**rplD Large ribosomal subunit protein uL4 in Staphylococcus aureus [Q2FW07]**

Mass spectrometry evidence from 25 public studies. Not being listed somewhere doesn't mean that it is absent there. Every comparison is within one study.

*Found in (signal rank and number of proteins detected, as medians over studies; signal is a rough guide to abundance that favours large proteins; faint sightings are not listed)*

* cultured cells [#67 of 1300 (21 studies, middle half 34 to 100)]

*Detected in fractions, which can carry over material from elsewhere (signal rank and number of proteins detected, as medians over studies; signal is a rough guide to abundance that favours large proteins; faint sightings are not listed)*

* cultured cells, cytoplasm [#72 of 730 (1 study)]
* cultured cells, cell surface [#100 of 560 (3 studies, 15 to 140)]
* cultured cells, culture medium [#200 of 1000 (2 studies, 170 to 230)]

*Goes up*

* Staphylococcus aureus USA300 JE2 strains grown in Mueller-Hinton broth; monensin-resistant mutant 4 vs susceptible parent strain: 1.3-fold (n=2)

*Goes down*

* secreted proteins from Staphylococcus aureus USA300 LAC cultures grown in TSB; 6 h vs 3 h of growth: 1.8-fold (n=4)
* secreted proteins from Staphylococcus aureus USA300 LAC cultures grown in TSB; 16 h vs 3 h of growth: 2-fold (n=4)
* Staphylococcus aureus USA300 JE2 cultures in BHI broth; cefazolin (16 µg/mL) vs untreated: 2-fold (n=3)
* Staphylococcus aureus JE2 (MRSA) cultures grown on agar; growth on bovine serum vs growth on BHI: 1.6-fold (n=5)